Peptidylprolyl isomerase D (PPID), Sus scrofa

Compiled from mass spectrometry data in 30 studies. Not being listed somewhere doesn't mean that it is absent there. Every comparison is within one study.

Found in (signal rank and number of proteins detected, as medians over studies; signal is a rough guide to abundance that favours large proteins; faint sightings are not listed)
• endometrium — #360 of 5100 (1 study)
• pancreatic ductal organoids — #570 of 8300 (1 study)
• cerebral cortex — #450 of 4600 (1 study)
• pituitary gland — #570 of 6400 (1 study)
• peripheral blood mononuclear cells — #380 of 2800 (1 study)
• caudate nucleus — #650 of 5100 (1 study)
• oocytes — #380 of 1700 (1 study)
• kidney — #560 of 3300 (1 study)
• longissimus dorsi muscle — #800 of 5100 (1 study)
• pancreas — #1100 of 6500 (2 studies, 930 to 1200)
• small intestine submucosa — #510 of 1300 (1 study)
• left atrium — #1000 of 5200 (1 study)
• right atrium — #1000 of 5200 (1 study)
• right ventricle — #1100 of 5000 (1 study)
• lung lower lobe — #920 of 3200 (1 study)
• lung upper lobe — #880 of 2900 (1 study)
• left ventricle — #1200 of 5000 (1 study)
• lung — #870 of 2800 (2 studies, 450 to 1300)
• granulosa cells — #1000 of 3700 (2 studies, 920 to 1100)
• lung — #1200 of 4200 (2 studies, 880 to 1500)
• liver — #1100 of 3700 (2 studies, 1000 to 1200)
• airway leukocytes — #920 of 2400 (1 study)
• skeletal muscle — #1100 of 3000 (1 study)
• anterior pituitary cells — #1700 of 6400 (1 study)
• heart left ventricle — #1200 of 3500 (1 study)
• jejunum (Sus scrofa domesticus with Porcine epidemic diarrhea virus) — #750 of 1300 (1 study)
• jejunum — #800 of 1300 (1 study)
• jejunum — #1300 of 3500 (1 study)
• proximal colon — #1400 of 3500 (1 study)
• fermented sausage (Sus scrofa with Lactococcus lactis) — #1100 of 1900 (1 study)
• artery — #1200 of 2100 (1 study)
• stomach fundus — #1400 of 2400 (1 study)
• distal colon — #1700 of 3200 (1 study)
• cecum — #1900 of 3500 (1 study)
• duodenum — #2000 of 3500 (1 study)
• stomach pylorus — #2000 of 3000 (1 study)
• ileum — #2300 of 3300 (1 study)

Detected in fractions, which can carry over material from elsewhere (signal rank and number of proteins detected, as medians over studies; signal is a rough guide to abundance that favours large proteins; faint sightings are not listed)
• kidney, cytosol — #360 of 1600 (1 study)
• liver, cytosol — #360 of 1300 (1 study)
• gastric parietal cells, tubulovesicles — #690 of 2400 (1 study)

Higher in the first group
• 6 months vs 0 months old, small-body Lijiang pigs — longissimus dorsi muscle of small-body Lijiang pigs — 2× (n=3)